# HNRNPR Heterogeneous nuclear ribonucleoprotein R, Homo sapiens (entries 1 to 250 of 1254)

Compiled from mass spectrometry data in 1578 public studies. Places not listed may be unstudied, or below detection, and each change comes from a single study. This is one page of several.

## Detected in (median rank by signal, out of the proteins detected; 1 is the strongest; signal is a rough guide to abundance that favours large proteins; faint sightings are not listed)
T2 cells	rank 38 of 4700 (1 study)
PeTa cells	rank 47 of 3700 (1 study)
diffuse intrinsic pontine glioma cells	rank 41 of 2600 (1 study)
D283 Med cells	rank 86 of 9600 (1 study)
WaGa cells (Homo sapiens with Merkel cell polyomavirus)	rank 58 of 4200 (1 study)
SF188 cells	rank 58 of 2800 (1 study)
AC16 cells (Homo sapiens with Severe acute respiratory syndrome coronavirus 2)	rank 73 of 4400 (1 study)
TIG-3 cells	rank 92 of 6700 (1 study)
HSC-6 cells	rank 66 of 3200 (1 study)
kidney organoids	rank 72 of 3800 (2 studies, 32 to 110)
lentoid bodies	rank 110 of 8700 (1 study)
neural progenitor cells	rank 92 of 5700 (5 studies, 20 to 440)
NALM-6 cells	rank 110 of 8100 (1 study)
cerebral organoids	rank 91 of 5400 (9 studies, middle half 60 to 190)
gastric cancer cell lines	rank 110 of 7500 (1 study)
MKL-1 cells (Homo sapiens with Merkel cell polyomavirus)	rank 80 of 3900 (1 study)
iPSC-derived cardiac cells	rank 110 of 6800 (1 study)
Flp-In T-REx 293 cells	rank 120 of 8300 (1 study)
HD-MB03 cells	rank 90 of 4300 (2 studies, 83 to 97)
mammary xenograft tumor (Homo sapiens with Mus musculus)	rank 130 of 8100 (1 study)
H441 cells	rank 120 of 7600 (3 studies, 93 to 470)
fibroblasts (Homo sapiens with Human betaherpesvirus 5)	rank 120 of 6900 (1 study)
patient-derived glioblastoma cells	rank 92 of 4100 (1 study)
peripheral blood leukocytes	rank 92 of 4100 (1 study)
stem cell-derived cerebral organoids	rank 110 of 5600 (1 study)
KG-1a cells	rank 110 of 6000 (1 study)
iPSC-derived cortical neurons	rank 110 of 5500 (2 studies)
pluripotent stem cell-derived neurons	rank 95 of 4100 (1 study)
HMC3 cells	rank 140 of 8200 (1 study)
THP-1 macrophages (Homo sapiens with Vaccinia virus)	rank 130 of 7200 (1 study)
dentate gyrus	rank 100 of 4900 (1 study)
SEM cells	rank 140 of 8100 (1 study)
iPSC-derived midbrain progenitor cells	rank 120 of 6700 (1 study)
ML-2 cells	rank 120 of 5800 (1 study)
B-ALL cells	rank 66 of 1800 (1 study)
SK-N-BE(2) cells (Homo sapiens with Human alphaherpesvirus 3)	rank 120 of 5600 (1 study)
iPSC-derived podocytes	rank 91 of 3400 (1 study)
LP-1 cells	rank 140 of 8100 (1 study)
medulloblastoma	rank 140 of 7700 (2 studies, 120 to 150)
KG-1 cells	rank 120 of 6000 (1 study)
peripheral blood AML blasts	rank 120 of 5500 (1 study)
KM12SM cells	rank 130 of 6700 (1 study)
VL-17A cells	rank 130 of 6100 (1 study)
1321N1 cells	rank 170 of 11000 (1 study)
AML blasts	rank 130 of 5800 (2 studies, 120 to 140)
iPSC-derived astrocytes (Homo sapiens with JC polyomavirus)	rank 150 of 7600 (1 study)
ME-1 cells	rank 130 of 5800 (1 study)
thymus	rank 95 of 3100 (1 study)
medulloblastoma tumor	rank 160 of 8300 (1 study)
Flp-In 293 cells	rank 150 of 7700 (1 study)
Hep3B2.1-7 cells	rank 140 of 6600 (1 study)
triple-negative breast cancer cells	rank 84 of 2300 (1 study)
OPM-2 cells	rank 160 of 8100 (1 study)
CD34+ bone marrow cells	rank 110 of 4100 (1 study)
LS1034 cells	rank 160 of 7900 (1 study)
Burkitt lymphoma tumor	rank 120 of 4900 (1 study)
craniopharyngioma	rank 110 of 3600 (1 study)
hESC-derived organoids	rank 150 of 7200 (1 study)
HaCaT cells (Homo sapiens with Human alphaherpesvirus 1)	rank 140 of 5800 (1 study)
iPSC-derived cardioids	rank 120 of 4600 (1 study)
HEL92.1.7 cells	rank 140 of 5800 (1 study)
GAMG cells	rank 150 of 7000 (2 studies, 120 to 190)
WM239A cells	rank 160 of 7200 (1 study)
Hs 578T cells	rank 140 of 5600 (2 studies, 110 to 160)
naive T cells	rank 140 of 5400 (1 study)
intestine	rank 94 of 2600 (1 study)
iPSC-derived neural cells	rank 170 of 8300 (1 study)
embryonic stem cells	rank 160 of 7100 (6 studies, 77 to 640)
brainstem organoids	rank 100 of 3000 (1 study)
ARPE-19 cells	rank 150 of 6600 (2 studies, 100 to 200)
SW1990 cells	rank 160 of 7000 (1 study)
PC-3 and PC-3M cells	rank 96 of 2600 (1 study)
MEL202 R625G-DEG cells	rank 170 of 7900 (1 study)
PSN1 cells	rank 180 of 8900 (1 study)
UT-7 cells	rank 150 of 5900 (1 study)
KBM-7 cells	rank 170 of 7500 (1 study)
293T cells (Homo sapiens with Severe acute respiratory syndrome coronavirus 2)	rank 170 of 7600 (1 study)
cortical organoids	rank 140 of 4800 (5 studies, 61 to 180)
cortical plate	rank 99 of 2600 (1 study)
H1792 cells	rank 100 of 2900 (1 study)
acute myeloid leukemia cells	rank 130 of 4300 (1 study)
T-ALL cells	rank 140 of 4800 (2 studies, 53 to 220)
fibroblasts (Homo sapiens with human cytomegalovirus)	rank 160 of 6600 (1 study)
iPSC-derived myoblasts	rank 150 of 5700 (1 study)
peripheral blood leukemia cells	rank 150 of 5600 (3 studies, 150 to 160)
A673 cells	rank 160 of 5900 (2 studies, 98 to 210)
iPSC-derived neuronal cells	rank 180 of 7600 (1 study)
HFFF-TERT fibroblasts (Homo sapiens with Vaccinia virus)	rank 170 of 6900 (2 studies, 140 to 200)
PLB-985 cells	rank 160 of 5900 (1 study)
cortical neurons	rank 96 of 2200 (1 study)
nasal epithelium ALI culture	rank 140 of 4300 (1 study)
SD-1 cells	rank 160 of 5700 (1 study)
Mono-Mac-6 cells	rank 160 of 6000 (1 study)
EOL-1 cells	rank 160 of 5900 (1 study)
SH-SY5Y cells	rank 180 of 7100 (16 studies, middle half 94 to 280)
LS180 cells	rank 220 of 11000 (1 study)
SCC-25 cells	rank 120 of 3300 (1 study)
naive pluripotent stem cells	rank 140 of 4300 (1 study)
nasal epithelium ALI culture (Homo sapiens with Severe acute respiratory syndrome coronavirus 2)	rank 140 of 4300 (1 study)
RS4;11 cells	rank 160 of 5800 (1 study)
KYSE-270 cells	rank 190 of 8300 (1 study)
OCI-AML5 cells	rank 160 of 5900 (1 study)
1BR3-hTERT cells	rank 180 of 7400 (1 study)
A549 cells (Homo sapiens with Human adenovirus C serotype 5)	rank 160 of 5600 (1 study)
MDA-MB-435 cells	rank 98 of 2000 (1 study)
PL-21 cells	rank 170 of 5700 (1 study)
HFFF-TERT fibroblasts	rank 180 of 6900 (2 studies, 170 to 200)
SK-MEL-28 cells	rank 180 of 7000 (2 studies, 130 to 240)
fibroblasts (Homo sapiens with Murine respirovirus)	rank 190 of 7300 (1 study)
HSMM-C3 cells	rank 140 of 4100 (1 study)
KM12C cells	rank 180 of 6800 (1 study)
teratoma	rank 130 of 3400 (1 study)
memory T cells	rank 170 of 5500 (1 study)
QBI-293 cells	rank 190 of 7000 (1 study)
glioma stem cells	rank 190 of 7000 (3 studies, 180 to 270)
chronic lymphocytic leukemia cells	rank 140 of 3800 (3 studies, 95 to 240)
SKM-1 cells	rank 180 of 6000 (1 study)
Ewing sarcoma cells	rank 200 of 7300 (1 study)
SUIT-2.028 cells	rank 96 of 1700 (1 study)
low-grade serous ovarian cancer cells	rank 130 of 3400 (1 study)
JeKo-1 cells	rank 170 of 5500 (1 study)
iPSC-derived neurons	rank 190 of 6800 (6 studies, 25 to 420)
TT cells	rank 210 of 8100 (1 study)
OCI-Ly1 cells	rank 210 of 7900 (1 study)
Expi293F cells	rank 140 of 3400 (1 study)
SW620 cells	rank 170 of 5000 (6 studies, 80 to 250)
MM6 cells	rank 180 of 5900 (1 study)
trophoblast stem cells	rank 160 of 4400 (1 study)
KM12 cells	rank 180 of 5500 (2 studies, 76 to 280)
NCI-H660 cells	rank 230 of 9500 (1 study)
mammary epithelial and breast cancer cell lines	rank 160 of 4300 (1 study)
CD34+ hematopoietic stem/progenitor cells	rank 200 of 7000 (1 study)
RH36 cells	rank 160 of 4300 (1 study)
Huh7 cells (Homo sapiens with Severe acute respiratory syndrome coronavirus 2)	rank 190 of 5900 (2 studies, 170 to 210)
SNU-423 cells	rank 200 of 6600 (1 study)
RC-K8 cells	rank 220 of 7800 (1 study)
A549-hACE2 cells (Homo sapiens with Severe acute respiratory syndrome coronavirus 2)	rank 200 of 6700 (1 study)
RPMI-8226 cells	rank 170 of 4900 (3 studies, 130 to 250)
articular chondrocytes	rank 210 of 7200 (1 study)
BT40 cells	rank 170 of 4600 (1 study)
A549-hACE2 cells	rank 200 of 6700 (1 study)
fibroblasts	rank 190 of 5700 (6 studies, 160 to 990)
ventricular zone	rank 130 of 2600 (1 study)
patient-derived tumoroids	rank 200 of 6600 (1 study)
SIG-M5 cells	rank 190 of 5800 (1 study)
HepG2 cells	rank 190 of 5700 (22 studies, middle half 130 to 320)
CHLA-266 cells	rank 130 of 2700 (1 study)
tumor pericytes	rank 190 of 5600 (1 study)
A375R cells	rank 190 of 5600 (1 study)
HL-60 cells	rank 160 of 3800 (5 studies, 99 to 460)
intermediate monocytes	rank 170 of 4100 (1 study)
BT-549 cells	rank 200 of 5900 (4 studies, 77 to 240)
urothelial tumoroids	rank 160 of 3800 (1 study)
1411H cells	rank 120 of 2100 (1 study)
umbilical cord blood	rank 120 of 2200 (1 study)
brain organoids (Homo sapiens with Oropouche virus)	rank 190 of 5200 (1 study)
cultured breast cell line	rank 220 of 6900 (1 study)
T-REx-293 cells	rank 220 of 7100 (2 studies)
Merkel cell carcinoma xenograft tumor (Homo sapiens with Mus musculus)	rank 270 of 11000 (1 study)
Ramos cells	rank 180 of 4500 (5 studies, 120 to 1100)
HEK293 cells	rank 190 of 5300 (52 studies, middle half 120 to 300)
SK-N-SH cells (Homo sapiens with Severe acute respiratory syndrome coronavirus 2)	rank 180 of 4600 (1 study)
OV231 cells	rank 230 of 7200 (1 study)
pancreatic cancer cells	rank 220 of 6300 (3 studies, 220 to 460)
mobilized peripheral blood CD34+ cells	rank 250 of 8300 (1 study)
MEG-01 cells	rank 240 of 7300 (2 studies, 190 to 280)
BJ-5ta cells	rank 220 of 6400 (1 study)
HEK293 Flp-In cells	rank 260 of 8400 (1 study)
ERα-CALUX cells	rank 190 of 4700 (1 study)
ovarian tumor	rank 240 of 7300 (3 studies, 200 to 410)
MOLT-4 cells	rank 210 of 5600 (2 studies, 76 to 350)
HFFF-TERT fibroblasts (Homo sapiens with Human betaherpesvirus 5)	rank 240 of 7000 (2 studies, 190 to 290)
SK-N-BE(2) cells	rank 230 of 6600 (2 studies, 91 to 370)
SNU-C5 cells (Homo sapiens with Escherichia coli)	rank 270 of 9100 (1 study)
cultured cancer cells	rank 260 of 8300 (1 study)
A375 cells	rank 220 of 5600 (16 studies, middle half 160 to 260)
prostate cancer cells	rank 190 of 4500 (4 studies, 140 to 520)
HepAD38 cells	rank 190 of 4400 (1 study)
H9 embryonic stem cells	rank 200 of 4600 (1 study)
HK-2 cells (Homo sapiens with Severe acute respiratory syndrome coronavirus 2)	rank 190 of 4300 (1 study)
451Lu cells	rank 180 of 4000 (1 study)
SNU-C5 cells	rank 260 of 8000 (1 study)
A549-ACE2 cells	rank 220 of 5700 (3 studies, 180 to 500)
cultured adipocytes	rank 230 of 6000 (1 study)
NB4 cells	rank 210 of 4900 (2 studies, 160 to 260)
iPSC-derived dopaminergic neurons	rank 280 of 8800 (1 study)
neurons	rank 230 of 5800 (1 study)
glioblastoma stem cells	rank 160 of 2900 (2 studies, 100 to 220)
SW1463 cells	rank 280 of 8600 (1 study)
OMM2.3 cells	rank 170 of 3300 (1 study)
HAP1 cells	rank 260 of 7000 (12 studies, middle half 170 to 310)
LNCaP-abl cells	rank 130 of 1900 (1 study)
HUVEC-CS cells	rank 240 of 5900 (1 study)
COR-L24 cells	rank 280 of 8500 (1 study)
U2OS cells	rank 210 of 4800 (20 studies, middle half 120 to 280)
K562 cells	rank 240 of 5900 (24 studies, middle half 150 to 420)
telencephalic organoids	rank 240 of 5900 (1 study)
anterior lens capsule	rank 230 of 5500 (1 study)
22Rv1 cells	rank 220 of 5100 (9 studies, middle half 160 to 450)
LGG275 astrocytoma cells	rank 230 of 5300 (1 study)
A431/CCKBR cells	rank 180 of 3500 (1 study)
A549-ACE2 cells (Homo sapiens with Severe acute respiratory syndrome coronavirus 2)	rank 240 of 5700 (3 studies, 170 to 470)
KCNR cells	rank 290 of 8700 (1 study)
luminal progenitor cells	rank 240 of 5800 (1 study)
frontal lobe	rank 170 of 3000 (1 study)
SK-HEP-1 cells	rank 190 of 3600 (1 study)
RMG-1 cells	rank 160 of 2500 (1 study)
ReN-derived astrocytes	rank 160 of 2300 (1 study)
leukemic stem/progenitor cells	rank 290 of 7800 (1 study)
HFFF2 cells (Homo sapiens with Human betaherpesvirus 5)	rank 270 of 6800 (1 study)
HPB-ALL cells	rank 180 of 3200 (1 study)
astrocytes (Homo sapiens with Human immunodeficiency virus 1 with Severe acute respiratory syndrome coronavirus 2)	rank 240 of 5600 (1 study)
regulatory T cells	rank 180 of 3100 (1 study)
B cells	rank 180 of 2900 (3 studies, 170 to 390)
urothelial tumor cells	rank 200 of 3700 (1 study)
proximal tubular epithelial cells	rank 260 of 6400 (1 study)
HFFF-TERT fibroblasts (Homo sapiens with human cytomegalovirus)	rank 250 of 5800 (1 study)
CD4+ T cells	rank 170 of 2700 (5 studies, 65 to 270)
OCI-AML3 cells	rank 220 of 4300 (3 studies, 140 to 1900)
293T cells	rank 240 of 5400 (2 studies, 160 to 320)
induced neurons	rank 260 of 5900 (5 studies, 150 to 960)
MM.1S cells	rank 250 of 5600 (8 studies, middle half 190 to 280)
SKOV3-IP1 cells	rank 270 of 6300 (1 study)
endometrium	rank 210 of 4000 (1 study)
HEK293T cells	rank 240 of 4900 (49 studies, middle half 160 to 360)
CuFi-5 cells	rank 200 of 3700 (1 study)
SeAx cells	rank 200 of 3500 (1 study)
pancreatic duct-like organoids	rank 240 of 5200 (2 studies, 210 to 280)
oral squamous cell carcinoma tissue	rank 140 of 1700 (1 study)
iPS cells	rank 200 of 3400 (5 studies, 150 to 470)
pericytes	rank 280 of 6500 (1 study)
retina	rank 220 of 4100 (2 studies, 170 to 260)
UM-UC-3 cells	rank 220 of 4100 (2 studies, 140 to 300)
double-positive cells	rank 260 of 5800 (1 study)
LUHMES cells	rank 240 of 4700 (2 studies, 190 to 280)
colon cancer cells	rank 270 of 6100 (1 study)
Patu-T cells	rank 180 of 2800 (1 study)
GP2d cells	rank 280 of 6200 (1 study)
SW480 cells	rank 280 of 6500 (9 studies, middle half 250 to 440)
ovarian carcinoma	rank 230 of 4400 (1 study)
spleen	rank 200 of 3200 (1 study)
SW480 and SW620 cells	rank 210 of 3700 (1 study)
BEAS-2B cells	rank 180 of 2500 (3 studies, 120 to 190)
metastatic tumor	rank 160 of 2100 (1 study)
Ewing sarcoma xenograft tumors (Homo sapiens with Mus musculus)	rank 270 of 5600 (1 study)
liver metastasis	rank 300 of 7000 (1 study)
CD4+CCR6+ T cells	rank 250 of 5000 (1 study)
LN-18 cells	rank 170 of 2300 (1 study)
MD55A3 cells	rank 310 of 7700 (1 study)
stem cell-derived islets	rank 250 of 4700 (1 study)